# hisG (ATP phosphoribosyltransferase), Bacillus subtilis

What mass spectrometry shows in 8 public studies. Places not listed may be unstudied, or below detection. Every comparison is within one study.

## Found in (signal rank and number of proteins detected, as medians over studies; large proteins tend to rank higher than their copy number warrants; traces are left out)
- pellicle biofilm | no. 420 of 2500 (1 study)
- cultured cells | no. 360 of 1200 (3 studies, 300 to 580)
- spores | no. 1100 of 1800 (1 study)
- spores and germinating cells | no. 1000 of 1500 (1 study)

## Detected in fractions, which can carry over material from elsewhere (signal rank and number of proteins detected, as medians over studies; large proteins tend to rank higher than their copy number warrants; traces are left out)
- cultured cells, cytosol | no. 270 of 1100 (1 study)

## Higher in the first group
- 3% ethanol (60 min) vs untreated, in Bacillus subtilis PY79 wild-type cells: quantified only in WT ethanol (n=3)
- 3% ethanol (60 min) vs untreated, in stressosome deletion strain, in Bacillus subtilis PY79 cells with clean deletion of rsbRA-rsbS and all other stressosome components: quantified only in Deletion ethanol (n=3)
- 3% ethanol (60 min) vs untreated, in rsbRA/rsbS stop-codon strain, in Bacillus subtilis PY79 cells with stop codons in rsbRA and rsbS and deletion of other stressosome components: quantified only in Stop ethanol (n=3)